# SLX4 (Structure-specific endonuclease subunit SLX4), Homo sapiens

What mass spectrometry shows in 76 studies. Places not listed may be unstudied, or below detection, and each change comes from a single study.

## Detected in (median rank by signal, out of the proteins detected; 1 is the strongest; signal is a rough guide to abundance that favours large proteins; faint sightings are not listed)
* Purkinje cells — #850 of 3400 (1 study)
* A549 cells (Homo sapiens with Influenza A virus) — #2100 of 7300 (2 studies, 1700 to 2500)
* skeletal muscle fibers — #1500 of 3200 (1 study)
* D283 Med cells — #3000 of 9600 (1 study)
* LP-1 cells — #3800 of 8100 (1 study)
* OCI-Ly1 cells — #3800 of 7900 (1 study)
* A549 cells — #4000 of 8600 (2 studies, 2500 to 5500)
* OPM-2 cells — #4000 of 8100 (1 study)
* JJN-3 cells — #4400 of 8400 (1 study)
* PANC-1 cells — #4500 of 8600 (1 study)
* CD4+ T cells — #4600 of 7700 (1 study)
* KBM-7 cells — #4500 of 7500 (1 study)
* renal proximal tubular epithelial cells (Homo sapiens with BK polyomavirus) — #4200 of 6400 (1 study)
* HEK293T cells — #4800 of 8000 (4 studies, 3100 to 6100)
* SEM cells — #4800 of 8100 (1 study)
* NCI-H929 cells — #5000 of 8500 (1 study)
* 1321N1 cells — #5800 of 11000 (1 study)
* SK-MEL-28 cells — #6000 of 11000 (1 study)
* SH-SY5Y cells — #5100 of 7500 (1 study)
* MIA PaCa-2 cells — #5500 of 8600 (1 study)
* HT-1080 cells — #5400 of 8200 (1 study)
* NALM-6 cells — #5500 of 8100 (1 study)
* MCF7 cells — #5800 of 8900 (1 study)
* Merkel cell carcinoma xenograft tumor (Homo sapiens with Mus musculus) — #6500 of 11000 (1 study)
* lymphoma cell lines — #6100 of 9100 (1 study)
* Huh7 cells — #6500 of 10000 (2 studies, 6500 to 6600)
* prostate cancer cells — #6300 of 9600 (1 study)
* induced pluripotent stem cells — #6300 of 9600 (1 study)
* iPSC-derived cardiomyocytes — #6800 of 11000 (1 study)
* embryoid bodies — #6400 of 9500 (1 study)
* HCT116 cells — #7200 of 11000 (1 study)
* LS180 cells — #7500 of 11000 (1 study)

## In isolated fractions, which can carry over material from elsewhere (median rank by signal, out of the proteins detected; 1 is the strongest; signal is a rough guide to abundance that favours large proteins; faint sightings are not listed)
* Huh7 cells, nucleus — #1200 of 4200 (1 study)

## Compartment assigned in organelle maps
* nucleus — NCI-H2009 cells, NCI-H727 cells, HEK293 cells, iNeurons
* high-density nucleosol, including ribosome — MCF7 cells, NCI-H322 cells

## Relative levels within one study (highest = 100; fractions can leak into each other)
* endometrium cancer cell lines 100, autonomic ganglia cancer cell lines 95, bone cancer cell lines 76, esophagus cancer cell lines 70, down to kidney cancer cell lines 38

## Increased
* cultured human cells (FamC set) | Torin plus CK2 inhibitor vs Torin alone | 1.3-fold (n=4)
* cultured human cells (FamB set) | Torin plus CK2 inhibitor vs Torin alone | 1.3-fold (n=4)
* human HCT116 cells with auxin-inducible degron-tagged UPF1 | auxin-induced UPF1 depletion (15 h) vs DMSO | 1.6-fold (n=5)
* human HCT116 cells with auxin-inducible degron-tagged UPF1 | auxin-induced UPF1 depletion (18 h) vs DMSO | 1.8-fold (n=5)
* human HCT116 cells with auxin-inducible degron-tagged UPF1 | auxin-induced UPF1 depletion (24 h) vs DMSO | 1.6-fold (n=4)
* H9 human embryonic stem cells differentiating into induced neurons by NGN2 induction | day 2 vs day 0 of neuronal differentiation | 1.3-fold (n=2)
* human PaTu-8988T pancreatic cancer cells | 500 nM brequinar (24 h) vs DMSO | 1.4-fold (n=3)
* human PaTu-8988T pancreatic cancer cells | 5 uM brequinar (24 h) vs DMSO | 1.4-fold (n=3)

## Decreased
* human HCT-116 colon cancer cells | CB039 (24 h) vs DMSO | 1.5-fold (n=4)
* human HEK293T cells | MG132 vs DMSO in cysteine-free medium | 1.8-fold (n=4)
* NP-40-insoluble fraction of human IMR90 lung fibroblasts | replicative senescent vs proliferative, both ATP-supplemented | 1.5-fold (n=4)
* proliferative early-passage human IMR90 lung fibroblasts | Inflachromene (5 days) vs untreated | quantified only in untreated (n=3)
* proliferative early-passage human IMR90 lung fibroblasts | DMAG-17 (3 days) vs untreated | 2.8-fold (n=3)
* proliferative early-passage human IMR90 lung fibroblasts | serum starvation (0.01% FBS, 1 day) vs complete medium | 1.5-fold (n=3)
* H9 human embryonic stem cells differentiating into induced neurons by NGN2 induction | day 8 vs day 0 of neuronal differentiation | 1.3-fold (n=2)
* H9 human embryonic stem cells differentiating into induced neurons by NGN2 induction | day 10 vs day 0 of neuronal differentiation | 1.8-fold (n=2)
* human iPSC-derived cells carrying doxycycline-inducible NGN2, cultured feeder-free | day 7 of neuronal induction vs undifferentiated iPSCs | 2.5-fold (n=3)
* human iPSC-derived cells carrying doxycycline-inducible NGN2, cultured feeder-free | day 14 of neuronal induction vs undifferentiated iPSCs | 1.7-fold (n=3)
* human KOLF2.1J iPSCs differentiated into neurons in culture | day 21 of neuronal differentiation vs undifferentiated iPSCs | 1.7-fold (n=5)
* human KOLF2.1J iPSCs differentiated into neurons in culture | day 28 of neuronal differentiation vs undifferentiated iPSCs | 1.7-fold (n=5)
* human LNCaP cells | compound T (48 h) vs DMSO | 1.6-fold (n=3)
* human NCI-H660 cells | compound T (48 h) vs DMSO | 1.6-fold (n=3)
* human PANC-1 pancreatic cancer cells | RMC-7977 (168 h) vs DMSO | 1.7-fold (n=3)
* human SH-SY5Y neuroblastoma cells | differentiation for 10 days vs undifferentiated, wild type | 1.6-fold (n=3)
* human SKOV3-IP1 ovarian cancer cells | 500 nM decitabine vs untreated | quantified only in control (n=3)
* human SW1222 colorectal cancer cells | hypoxia vs normoxia, both at pH 6.4 | 1.9-fold (n=3)
* human SW1222 colorectal cancer cells | acidic pH 6.4 vs pH 7.4, both in hypoxia | 2-fold (n=3)

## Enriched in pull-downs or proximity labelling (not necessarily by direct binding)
* anti-GFP pull-downs from human ERCC1-deficient cells expressing GFP constructs | GFP-ERCC1 pull-down vs GFP alone, after UV | 1600-fold (n=4)
* anti-GFP pull-downs from human ERCC1-deficient cells expressing GFP constructs | GFP-ERCC1 R156W pull-down vs GFP alone, after UV | 410-fold (n=4)
* anti-HA pull-downs from human cultured cells arrested in mitosis with nocodazole and treated with BI-2536 | PLK1-3HA pull-down vs control pull-down | 5.4-fold (n=6)
* streptavidin BioID pull-downs from human HEK293 T-REx Flp-In cells | BirA*-ALKBH5 pull-down vs BirA* alone | quantified only in ALKBH5 bait (n=3)
* tagged-bait pull-downs from human Flp-In T-REx 293 cells | ADAR1 p110 wild-type bait vs GFP control bait, no interferon | quantified only in p110 WT untreated (n=3)
* tagged-bait pull-downs from human Flp-In T-REx 293 cells | ADAR1 p110 wild-type bait vs GFP control bait, interferon treated | quantified only in p110 WT IFN (n=3)
* anti-IGF2BP3 or control IgG immunoprecipitates from human HCT116 cells | anti-IGF2BP3 pull-down vs control IgG, DMSO vehicle | quantified only in IGF2BP3 DMSO (n=3)
* anti-IGF2BP3 or control IgG immunoprecipitates from human HCT116 cells | anti-IGF2BP3 pull-down vs control IgG, tunicamycin | quantified only in IGF2BP3 tunicamycin (n=3)
* anti-IGF2BP3 or control IgG immunoprecipitates from human HCT116 cells | anti-IGF2BP3 pull-down with RNase wash vs control IgG, DMSO vehicle | quantified only in IGF2BP3 DMSO RNase (n=3)
* streptavidin pull-downs from human HEK293T cells transiently expressing BirA* fusion proteins | BirA*-CoREST1 pull-down vs BirA*-NLS | 2.8-fold (n=3)
* anti-IgG, anti-CXXC1 and anti-SETD1 immunoprecipitations from human multiple myeloma cells | CXXC1 pull-down vs IgG control | quantified only in CXXC1 IP (n=4)
* streptavidin pull-downs of biotinylated proteins from human RKO cells expressing TurboID-TRIM52 vs streptavidin pull-downs of biotinylated proteins from human RKO cells expressing TurboID-EGFP | TurboID-TRIM52 pull-down vs TurboID-EGFP pull-down, both untreated | 3.5-fold (n=3)
* streptavidin pull-downs of biotinylated proteins from human RKO cells expressing TurboID-TRIM52 vs streptavidin pull-downs of biotinylated proteins from human RKO cells expressing TurboID-EGFP | TurboID-TRIM52 pull-down vs TurboID-EGFP pull-down, both with epoxomicin | 18-fold (n=3)
* streptavidin pull-downs from human U2OS cell lines stably expressing TurboID constructs | TurboID-PML wild type vs TurboID alone | quantified only in PML WT (n=3)
* streptavidin pull-downs from human U2OS cell lines stably expressing TurboID constructs | TurboID-PML 3MAS mutant vs TurboID alone | quantified only in PML 3MAS (n=3)
* streptavidin pull-downs from human U2OS cell lines stably expressing TurboID constructs | TurboID-PML wild type vs TurboID alone, both with arsenic trioxide | quantified only in PML WT ATO (n=3)
* streptavidin pull-downs of BirA*-ZNF524 from nuclear extracts of human U2OS cells | BirA*-ZNF524 wild type vs BirA*-ZNF524 ZF2 mutant proximity labeling | 3.2-fold (n=4)
* anti-GFP nanobody pull-downs from nuclear extracts of human U2OS cells | YFP-PML pull-down vs wild-type control pull-down, both treated with 1 uM arsenic for 2 h | 7.8-fold (n=4)
* immunoprecipitates from human U2OS cells | anti-SUMO2/3 IP vs control IgG IP, in SENP3 knockout cells | quantified only in KO SUMO2/3 IP (n=3)
* anti-telomere-factor ChIP pull-downs of crosslinked chromatin from human U2OS cells | TRF2 ChIP vs IgG ChIP | quantified only in TRF2 ChIP (n=4)
* anti-TRF2 ChIP from crosslinked human U2OS cells vs anti-IgG ChIP from crosslinked human U2OS cells | TRF2 ChIP vs IgG ChIP | quantified only in TRF2 ChIP (n=4)
* streptavidin pull-downs from human U2OS Flp-In T-REx cells expressing TurboID fusions, induced with tetracycline for 24 h | TurboID-Δ133p53β pull-down vs TurboID alone | 2.1-fold (n=3)

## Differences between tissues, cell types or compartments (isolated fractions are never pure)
* human neural stem cells | nucleus vs whole cell input | 2.2-fold higher (n=4)

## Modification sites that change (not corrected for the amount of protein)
* K109 acetylation (Q8IY92): human HAP1 cells | MS-275 (3 µM, 24 h) vs untreated | 1.4-fold higher (n=3)
* S1028 phosphorylation (Q8IY92): human RPE-1 retinal pigment epithelial cells | DYRK1A(WT)-SFB overexpression vs parental | 1.6-fold lower (n=4)
* S1044 phosphorylation (Q8IY92): human BL-2 Burkitt lymphoma cells | 30 min anti-IgM stimulation vs unstimulated, both with DMSO solvent | 1.4-fold lower (n=2)
* S1044 phosphorylation (Q8IY92): human cardiac myocytes (HCM) in culture | 10% serum (10 min) vs untreated | 1.7-fold lower (n=4)
* S1044 phosphorylation (Q8IY92): human PANC-1 pancreatic carcinoma cells | vvDD-IL2 vaccinia virus infection vs mock | 1.7-fold lower (n=4)
* S1044 phosphorylation (Q8IY92): human pancreatic ductal adenocarcinoma cells | copanlisib plus subasumstat (24 h) vs vehicle control (24 h) | 1.7-fold lower (n=3)
* S1044 phosphorylation (Q8IY92): human RPE1 epithelial cells | DYRK1B-SFB overexpression (doxycycline, 36 h) vs DYRK1B control line | 5.5-fold lower (n=2)
* S1044 phosphorylation (Q8IY92): human RPE-1 retinal pigment epithelial cells | DYRK1A(WT)-SFB overexpression vs parental | 3.3-fold lower (n=4)
* S1044 phosphorylation (Q8IY92): human RPE-1 retinal pigment epithelial cells | kinase-dead DYRK1A(K188R)-SFB vs wild-type DYRK1A-SFB overexpression | 2.9-fold higher (n=4)
* S1070 phosphorylation (Q8IY92): human cardiac myocytes (HCM) in culture | 10% serum (10 min) vs untreated | 2.3-fold higher (n=4)
* S1087 phosphorylation (Q8IY92): human PANC-1 pancreatic carcinoma cells | vvDD-IL2 vaccinia virus infection vs mock | 1.8-fold lower (n=4)
* S1170 phosphorylation (Q8IY92): human A549 cells | HBSS starvation (1 h) vs fed DMEM | 1.8-fold lower (n=6)
* S1173 phosphorylation (Q8IY92): human OVCAR5 ovarian cancer cells | cisplatin for 24 h vs untreated, V5 control cells | quantified only in V5 cisplatin 24h (n=4)
* S1185 phosphorylation (Q8IY92): human retinal pigment epithelial cells | okadaic acid vs untreated | 1.4-fold lower (n=3)
* S1452 phosphorylation (Q8IY92): human RPE-1 retinal pigment epithelial cells | DYRK1A(WT)-SFB overexpression vs parental | 2.8-fold lower (n=4)
* S1452 phosphorylation (Q8IY92): human RPE-1 retinal pigment epithelial cells | kinase-dead DYRK1A(K188R)-SFB vs wild-type DYRK1A-SFB overexpression | 2.8-fold higher (n=4)
* S1453 phosphorylation (Q8IY92): human BL-2 Burkitt lymphoma cells | 30 min anti-IgM stimulation vs unstimulated, both with DMSO solvent | 1.5-fold lower (n=2)
* S1453 phosphorylation (Q8IY92): human PANC-1 pancreatic carcinoma cells | vvDD-IL2 vaccinia virus infection vs mock | 1.4-fold lower (n=4)
* S1453 phosphorylation (Q8IY92): human pancreatic ductal adenocarcinoma cells | copanlisib plus subasumstat (24 h) vs vehicle control (24 h) | 1.7-fold lower (n=3)
* S1469 phosphorylation (Q8IY92): washed blood platelets from healthy adult volunteers | CRP-XL (10 µg/ml, 5 min) vs resting | 1.3-fold higher (n=5)
* S1469 phosphorylation (Q8IY92): human cardiac myocytes (HCM) in culture | 10% serum (10 min) vs untreated | 1.6-fold lower (n=4)
* S1469 phosphorylation (Q8IY92): human SW-480 colorectal adenocarcinoma cells | LB-100 (4 µM, 12 h) vs untreated | 2.5-fold lower (n=4)
* S169 phosphorylation (Q8IY92): human RPE-1 retinal pigment epithelial cells | DYRK1A(WT)-SFB overexpression vs parental | quantified only in parental (n=4)
* S199 phosphorylation (Q8IY92): human DLD-1 cells | 10% serum (10 min) vs untreated | 11-fold higher (n=4)
* S201 phosphorylation (Q8IY92): human DLD-1 cells | 10% serum (10 min) vs untreated | 6.5-fold higher (n=4)
* S287 phosphorylation (Q8IY92): human pluripotent stem cells differentiating into cerebral organoids | 8 days vs 0 min of differentiation | 1.7-fold lower (n=4)
* S601 phosphorylation (Q8IY92): human DLD-1 cells | 10% serum (10 min) vs untreated | 5.9-fold lower (n=4)
* S601 phosphorylation (Q8IY92): human NCI-H358 lung cancer cells | MRTX1257 (72 h) vs DMSO | 1.9-fold lower (n=4)
* S601 phosphorylation (Q8IY92): human pluripotent stem cells differentiating into cerebral organoids | 8 days vs 0 min of differentiation | 1.4-fold lower (n=4)
* S884 phosphorylation (Q8IY92): human ML-1 cells | 10% serum (10 min) vs untreated | 17-fold lower (n=4)
* S960 phosphorylation (Q8IY92): human MIA PaCa-2 cells | 10% serum (10 min) vs untreated | 130-fold lower (n=4)
* T1291 phosphorylation (Q8IY92): human PANC-1 pancreatic carcinoma cells | vvDD-IL2 vaccinia virus infection vs mock | 1.3-fold lower (n=4)
* T1315 phosphorylation (Q8IY92): human cardiac myocytes (HCM) in culture | 10% serum (10 min) vs untreated | 4.7-fold lower (n=4)
* T1476 phosphorylation (Q8IY92): human DLD-1 cells | 10% serum (10 min) vs untreated | 22-fold lower (n=4)
* T592 phosphorylation (Q8IY92): human DLD-1 cells | 10% serum (10 min) vs untreated | 120-fold higher (n=4)